Title: Staphylococcus aureus SAOUHSC_00835 – Arsenate reductase

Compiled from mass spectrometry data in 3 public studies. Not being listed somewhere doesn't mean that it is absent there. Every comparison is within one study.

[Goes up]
  3.13 µM I16 vs DMSO, exponential phase — Staphylococcus aureus NCTC 8325 cultures in exponential growth phase — 1.9-fold (n=3)

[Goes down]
  TiO2 nanotube surface vs plain 3D-printed titanium surface — Staphylococcus aureus NCTC 8325 bacteria adhered to 3D-printed Ti-6Al-4V ELI surfaces for 8 h — 1.5-fold (n=3)

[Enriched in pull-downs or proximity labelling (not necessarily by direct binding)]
  ABP2 probe (2 uM) vs DMSO — activity-based probe pull-downs from Staphylococcus aureus cells — 2.1-fold (n=3)
  ABP2 probe (5 uM) vs DMSO — activity-based probe pull-downs from Staphylococcus aureus cells — 3-fold (n=3)
  ABP3 probe (5 uM) vs DMSO — activity-based probe pull-downs from Staphylococcus aureus cells — 2.3-fold (n=3)
  ABP4 probe (2 uM) vs DMSO — activity-based probe pull-downs from Staphylococcus aureus cells — 2.4-fold (n=3)
  ABP4 probe (5 uM) vs DMSO — activity-based probe pull-downs from Staphylococcus aureus cells — 3.3-fold (n=3)